**Dmel\CG16826 Uncharacterized protein, isoform A, Drosophila melanogaster**

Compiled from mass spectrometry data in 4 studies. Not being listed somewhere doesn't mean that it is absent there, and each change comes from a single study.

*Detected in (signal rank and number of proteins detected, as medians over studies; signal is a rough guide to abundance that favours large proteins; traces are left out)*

- head; no. 1300 of 5100 (2 studies, 1300 to 1400)

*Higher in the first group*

- adult female Drosophila melanogaster at day 4 | Lsp2 RNAi vs lacZ RNAi control | 1.7-fold (n=6)
- dissected guts of adult male Drosophila melanogaster | P. entomophila infection (6 h) vs uninfected | 2.5-fold (n=5)
- dissected guts of adult male Drosophila melanogaster | P. entomophila infection (16 h) vs uninfected | 2-fold (n=5)
- dissected guts of adult female Drosophila melanogaster | P. entomophila infection (16 h) vs uninfected | 4.4-fold (n=5)